## Zea mays petB Cytochrome b6 [P05642]

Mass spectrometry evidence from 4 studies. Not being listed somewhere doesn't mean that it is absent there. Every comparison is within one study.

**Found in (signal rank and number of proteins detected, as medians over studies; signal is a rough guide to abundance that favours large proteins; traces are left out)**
• leaf: rank 150 of 1400 (2 studies, 21 to 280)
• leaf (Zea mays with Bipolaris maydis): rank 420 of 680 (1 study)

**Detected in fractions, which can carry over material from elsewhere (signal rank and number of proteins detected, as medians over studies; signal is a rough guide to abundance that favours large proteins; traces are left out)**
• leaf, depleted of abundant proteins: rank 300 of 2100 (1 study)

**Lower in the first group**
• PEG osmotic stress vs control in tolerant line, in leaves of popcorn maize seedlings of the osmotic-tolerant inbred line 1824-2: 4x (n=3)
• PEG osmotic stress vs control in sensitive line, in leaves of popcorn maize seedlings of the osmotic-sensitive inbred line 1877-3: 19x (n=3)